## si:rp71-45k5.4 (Proteasome subunit alpha type) in Danio rerio

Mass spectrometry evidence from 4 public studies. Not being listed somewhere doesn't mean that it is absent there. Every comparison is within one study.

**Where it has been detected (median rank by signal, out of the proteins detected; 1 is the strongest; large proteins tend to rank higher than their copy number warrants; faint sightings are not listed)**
larval trunk: rank 780 of 5700 (1 study)
endothelial cells: rank 620 of 2000 (1 study)
eye: rank 760 of 2700 (1 study)
embryo: rank 3300 of 7700 (1 study)